**Protein content of human MDA-MB-231 breast cancer cells carrying a control shRNA [1-231 of 2776]**

MDA-MB-231 is a widely used triple-negative breast cancer cell line with an invasive, mesenchymal-like character. These cells were stably transduced with a lentiviral vector carrying a short hairpin RNA against firefly luciferase, a gene absent from human cells, and were selected with puromycin. They act as the non-targeting control for stable knockdowns of ELOVL5, a fatty acid elongase, and IGFBP6, a secreted binding protein that limits IGF-2 signalling. Whole cells were lysed in deoxycholate and digested with trypsin for label-free analysis.

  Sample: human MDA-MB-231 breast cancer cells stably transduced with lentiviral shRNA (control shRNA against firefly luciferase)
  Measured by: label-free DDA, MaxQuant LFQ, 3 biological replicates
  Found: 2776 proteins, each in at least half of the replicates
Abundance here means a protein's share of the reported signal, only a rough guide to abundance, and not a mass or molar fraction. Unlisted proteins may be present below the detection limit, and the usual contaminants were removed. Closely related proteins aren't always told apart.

1. VIM [P08670] | 50000 ppm
2. ACTG1/ACTB [P63261] | 43000 ppm
3. H4C1 [P62805] | 20000 ppm
4. AHNAK [Q09666] | 18000 ppm
5. H2BC13/H2BC14/H2BC15/… [Q99880] | 18000 ppm
6. ANXA2/ANXA2P2 [P07355] | 16000 ppm
7. PLEC [Q15149] | 16000 ppm
8. H2AX/H2AC1 [P16104] | 13000 ppm
9. EEF1A1/EEF1A1P5 [P68104] | 12000 ppm
10. MYH9 [P35579] | 12000 ppm
11. HSPA8 [P11142] | 11000 ppm
12. HSP90AB1 [P08238] | 9500 ppm
13. CSE1L [P55060] | 9400 ppm
14. ENO1 [P06733] | 9000 ppm
15. TUBA1B [P68363] | 9000 ppm
16. LMNA [P02545] | 9000 ppm
17. H1-2 [P16403] | 8700 ppm
18. FLNB [O75369] | 8700 ppm
19. ANXA1 [P04083] | 8600 ppm
20. KRT8 [P05787] | 8600 ppm
21. FLNA [P21333] | 8400 ppm
22. ACTN4 [O43707] | 8200 ppm
23. TUBB4B [P68371] | 7100 ppm
24. PKM [P14618] | 6800 ppm
25. HSPA5 [P11021] | 6500 ppm
26. GAPDH [P04406] | 6400 ppm
27. HNRNPA2B1 [P22626] | 6300 ppm
28. HSPD1 [P10809] | 6300 ppm
29. PPIA [P62937] | 6100 ppm
30. HSP90B1 [P14625] | 6100 ppm
31. ANXA5 [P08758] | 5600 ppm
32. H3-7 [Q5TEC6] | 5100 ppm
33. LGALS1 [P09382] | 5000 ppm
34. SPTAN1 [Q13813] | 4600 ppm
35. KRT18 [P05783] | 4500 ppm
36. NPM1 [P06748] | 4500 ppm
37. SPTBN1 [Q01082] | 4300 ppm
38. KRT19 [P08727] | 4200 ppm
39. HNRNPA1/HNRNPA1L2 [P09651] | 4100 ppm
40. KRT7 [P08729] | 4100 ppm
41. P4HB [P07237] | 4100 ppm
42. NCL [P19338] | 4000 ppm
43. LDHA [P00338] | 4000 ppm
44. S100A6 [P06703] | 3900 ppm
45. CFL1 [P23528] | 3900 ppm
46. EEF2 [P13639] | 3600 ppm
47. CALM3/CALM2/CALM1 [P0DP25] | 3500 ppm
48. HNRNPK [P61978] | 3400 ppm
49. HNRNPU [Q00839] | 3300 ppm
50. HNRNPM [P52272] | 3200 ppm
51. CLTC [Q00610] | 3100 ppm
52. MYOF [Q9NZM1] | 3100 ppm
53. HSPA9 [P38646] | 3100 ppm
54. CALR [P27797] | 3100 ppm
55. FLNC [Q14315] | 3000 ppm
56. PRDX1 [Q06830] | 3000 ppm
57. GCN1 [Q92616] | 2900 ppm
58. EIF4A1 [P60842] | 2900 ppm
59. YWHAE [P62258] | 2900 ppm
60. DKFZp686J1372 [Q5HYB6] | 2800 ppm
61. HSPE1 [P61604] | 2700 ppm
62. H2BC21/H2BC3/H2BC17/… [Q16778] | 2700 ppm
63. TLN1 [Q9Y490] | 2700 ppm
64. VCP [P55072] | 2600 ppm
65. ACTN1 [P12814] | 2600 ppm
66. CANX [P27824] | 2500 ppm
67. HSP90AA1 [P07900] | 2500 ppm
68. PFN1 [P07737] | 2400 ppm
69. MDH2 [P40926] | 2400 ppm
70. CKAP4 [Q07065] | 2400 ppm
71. MSN [P26038] | 2300 ppm
72. YWHAZ [P63104] | 2300 ppm
73. PRKDC [P78527] | 2300 ppm
74. RPLP2 [P05387] | 2200 ppm
75. PGK1 [P00558] | 2200 ppm
76. EEF1G [P26641] | 2100 ppm
77. ANXA6 [P08133] | 2100 ppm
78. EIF5A/EIF5AL1 [P63241] | 2100 ppm
79. TUBB [P07437] | 2100 ppm
80. DYNC1H1 [Q14204] | 2100 ppm
81. PRKCSH [P14314] | 2000 ppm
82. ILF3 [Q12906] | 2000 ppm
83. ATP5F1B [P06576] | 2000 ppm
84. MYL6 [P60660] | 2000 ppm
85. TPI1 [P60174] | 1900 ppm
86. SLC25A6 [P12236] | 1900 ppm
87. HNRNPH1 [P31943] | 1900 ppm
88. RPL4 [P36578] | 1900 ppm
89. DDX5 [P17844] | 1900 ppm
90. PDIA3 [P30101] | 1900 ppm
91. HNRNPD [Q14103] | 1900 ppm
92. TAGLN2 [P37802] | 1800 ppm
93. TPM4 [P67936] | 1800 ppm
94. PPIB [P23284] | 1800 ppm
95. SFPQ [P23246] | 1800 ppm
96. CNN3 [Q15417] | 1700 ppm
97. RPS3A [P61247] | 1700 ppm
98. HYOU1 [Q9Y4L1] | 1700 ppm
99. EEF1D [P29692] | 1700 ppm
100. XRCC6 [P12956] | 1600 ppm
101. NAP1L1 [P55209] | 1600 ppm
102. HNRNPA3 [P51991] | 1600 ppm
103. IQGAP1 [P46940] | 1600 ppm
104. LRPPRC [P42704] | 1600 ppm
105. CLIC1 [O00299] | 1600 ppm
106. PDIA4 [P13667] | 1500 ppm
107. ATP1A1 [P05023] | 1500 ppm
108. CCT8 [P50990] | 1500 ppm
109. RPS3 [P23396] | 1500 ppm
110. HNRNPR [O43390] | 1500 ppm
111. TMSB4X [P62328] | 1500 ppm
112. CCT3 [P49368] | 1500 ppm
113. HNRNPC [P07910] | 1500 ppm
114. RPLP0/RPLP0P6 [P05388] | 1400 ppm
115. ALDOA [P04075] | 1400 ppm
116. RPL10A [P62906] | 1400 ppm
117. CALU [O43852] | 1400 ppm
118. CCT2 [P78371] | 1400 ppm
119. ATP5F1A [P25705] | 1400 ppm
120. GANAB [Q14697] | 1400 ppm
121. TUBB2A/TUBB2B [Q13885] | 1400 ppm
122. KPNB1 [Q14974] | 1400 ppm
123. SERPINH1 [P50454] | 1400 ppm
124. LDHB [P07195] | 1400 ppm
125. ANXA3 [P12429] | 1300 ppm
126. RPL5 [P46777] | 1300 ppm
127. DHX9 [Q08211] | 1300 ppm
128. MATR3 [P43243] | 1300 ppm
129. FASN [P49327] | 1300 ppm
130. DDX39B [Q13838] | 1300 ppm
131. LMNB1 [P20700] | 1300 ppm
132. NME2/NME2P1 [P22392] | 1300 ppm
133. STIP1 [P31948] | 1300 ppm
134. PSMD2 [Q13200] | 1300 ppm
135. PGAM1 [P18669] | 1300 ppm
136. MYL12A/MYL12B [P19105] | 1200 ppm
137. CD44 [P16070] | 1200 ppm
138. RPL6 [Q02878] | 1200 ppm
139. RPS12 [P25398] | 1200 ppm
140. RPSA [P08865] | 1200 ppm
141. NONO [Q15233] | 1200 ppm
142. CCT5 [P48643] | 1200 ppm
143. CTSD [P07339] | 1100 ppm
144. RPS13 [P62277] | 1100 ppm
145. TKT [P29401] | 1100 ppm
146. RRBP1 [Q9P2E9] | 1100 ppm
147. RPS4X/RPS4Y2 [P62701] | 1100 ppm
148. ITGB1 [P05556] | 1100 ppm
149. LRRC59 [Q96AG4] | 1100 ppm
150. HSPA1B/HSPA1A [P0DMV9] | 1100 ppm
151. TMPO [P42166] | 1100 ppm
152. KHSRP [Q92945] | 1100 ppm
153. C1QBP [Q07021] | 1100 ppm
154. RPS20 [P60866] | 1100 ppm
155. SHMT2 [P34897] | 1100 ppm
156. HNRNPL [P14866] | 1100 ppm
157. EEF1B2 [P24534] | 1000 ppm
158. SLC25A3 [Q00325] | 1000 ppm
159. PHB1 [P35232] | 1000 ppm
160. RPL23A [P62750] | 1000 ppm
161. DDX21 [Q9NR30] | 1000 ppm
162. PABPC1 [P11940] | 1000 ppm
163. VDAC1 [P21796] | 980 ppm
164. PDIA6 [Q15084] | 980 ppm
165. RACK1 [P63244] | 980 ppm
166. RPS9 [P46781] | 970 ppm
167. RPS18 [P62269] | 970 ppm
168. S100A10 [P60903] | 970 ppm
169. SLC25A5 [P05141] | 960 ppm
170. CCT4 [P50991] | 960 ppm
171. RPS27A [P62979] | 960 ppm
172. FUS [P35637] | 950 ppm
173. HMGB1/HMGB1P1 [P09429] | 950 ppm
174. TRIM28 [Q13263] | 950 ppm
175. RPS19 [P39019] | 950 ppm
176. EIF3A [Q14152] | 940 ppm
177. PPP2R1A [P30153] | 940 ppm
178. IMMT [Q16891] | 930 ppm
179. PRDX6 [P30041] | 930 ppm
180. SLC3A2 [P08195] | 920 ppm
181. CAVIN1 [Q6NZI2] | 920 ppm
182. MKI67 [P46013] | 920 ppm
183. TXN [P10599] | 920 ppm
184. XRCC5 [P13010] | 900 ppm
185. SLC25A24 [Q6NUK1] | 900 ppm
186. PARP1 [P09874] | 900 ppm
187. RPS8 [P62241] | 900 ppm
188. RHOA [P61586] | 890 ppm
189. HLA-A [P04439] | 890 ppm
190. TUFM [P49411] | 890 ppm
191. RPL7A [P62424] | 880 ppm
192. RPL12 [P30050] | 880 ppm
193. RPL7 [P18124] | 870 ppm
194. PSAP [P07602] | 860 ppm
195. DEK [P35659] | 860 ppm
196. PCBP2 [Q15366] | 830 ppm
197. BANF1 [O75531] | 830 ppm
198. TPT1 [P13693] | 830 ppm
199. IPO5 [O00410] | 830 ppm
200. CAV1 [Q03135] | 830 ppm
201. RPL3 [P39023] | 830 ppm
202. SF3B2 [Q13435] | 830 ppm
203. SCP2 [P22307] | 820 ppm
204. RAN [P62826] | 820 ppm
205. RPS25 [P62851] | 820 ppm
206. ATP2A2 [P16615] | 820 ppm
207. IMPDH2 [P12268] | 820 ppm
208. CCT6A [P40227] | 820 ppm
209. SET [Q01105] | 810 ppm
210. TXNDC5 [Q8NBS9] | 810 ppm
211. ACLY [P53396] | 800 ppm
212. RTN4 [Q9NQC3] | 800 ppm
213. CBX3 [Q13185] | 800 ppm
214. DHX15 [O43143] | 800 ppm
215. RPS2 [P15880] | 790 ppm
216. TALDO1 [P37837] | 780 ppm
217. LMNB2 [Q03252] | 780 ppm
218. GDI2 [P50395] | 780 ppm
219. GLUD1/GLUD2 [P00367] | 780 ppm
220. MAP4 [P27816] | 780 ppm
221. SRSF1 [Q07955] | 780 ppm
222. HSPA4 [P34932] | 770 ppm
223. CAP1 [Q01518] | 760 ppm
224. S100A11 [P31949] | 760 ppm
225. GOT2 [P00505] | 760 ppm
226. TCP1 [P17987] | 750 ppm
227. RPL13 [P26373] | 750 ppm
228. RPL17 [P18621] | 750 ppm
229. EIF4G1 [Q04637] | 750 ppm
230. KTN1 [Q86UP2] | 750 ppm
231. H2AZ2/H2AZ1 [Q71UI9] | 750 ppm

Vimentin ranks above actin at the top, consistent with the mesenchymal-like nature of this line. The most abundant proteins otherwise include the large cytoskeletal linkers AHNAK and plectin, annexins A1, A2 and A5, core histones and glycolytic enzymes. Simple-epithelial keratins 8, 18, 19 and 7 are also prominent, showing that the line retains part of its epithelial keratin programme.